Arabidopsis thaliana DPL1, Sphingosine-1-phosphate lyase

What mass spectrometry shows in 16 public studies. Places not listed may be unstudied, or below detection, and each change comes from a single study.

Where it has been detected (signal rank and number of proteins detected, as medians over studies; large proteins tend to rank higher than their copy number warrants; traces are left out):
leaf [#1900 of 3700 (1 study)]
seed [#3100 of 7800 (1 study)]
root [#3000 of 6600 (5 studies, 2600 to 3900)]
shoot [#3200 of 6100 (2 studies, 2600 to 3800)]
whole plant [#3200 of 4900 (3 studies, 1900 to 4900)]

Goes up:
rosette leaves of 7-week-old Arabidopsis thaliana Col-0 plants grown in short days | gnat7 knockout vs wild type | 1.5× (n=4)
seeds of Arabidopsis thaliana accession Cvi-0 vs seeds of Arabidopsis thaliana accession Col-0 | Cvi-0 vs Col-0, imbibed seeds, monosomal fraction | 2.9× (n=3)
12-day-old Arabidopsis thaliana seedlings | snap33-1 mutant vs wild type | 2.1× (n=3)
whole Arabidopsis thaliana plants | var1-1 mutant vs wild type, under cold stress at 12 °C | 5.4× (n=3)
Arabidopsis thaliana Col-0 plants | carbon starvation vs control with carbon | 5.8× (n=4)
Arabidopsis thaliana plants | carbon starvation vs control with carbon, in atg5 knockout | 7.4× (n=4)
Arabidopsis thaliana plants | nitrogen starvation vs control with nitrogen, in atg5 knockout | 1.7× (n=4)
Arabidopsis thaliana plants | carbon starvation vs control with carbon, in atg7 knockout | 4.5× (n=4); this study has 2 more such comparisons

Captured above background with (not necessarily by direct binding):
streptavidin pull-downs from roots of Arabidopsis thaliana seedlings fed biotin | CASP1-TurboID vs cytosolic TurboID | quantified only in CASP1-TurboID (n=3)
streptavidin pull-downs from roots of Arabidopsis thaliana seedlings fed biotin | CASP1-TurboID vs plasma membrane TurboID (SYP122) | 4.1× (n=3)
click-enriched newly synthesized proteins from Arabidopsis thaliana seedlings | AHA-labelled click enrichment vs no-AHA control | 4.4× (n=4)

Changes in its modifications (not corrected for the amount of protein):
K98 ubiquitination (K-ε-GG) (Q9C509): 10-day-old Arabidopsis thaliana seedlings | dexamethasone (10 µM, 6 h, VND7 induction) vs mock, in VND7-VP16-GR line | 2.9× higher (n=4)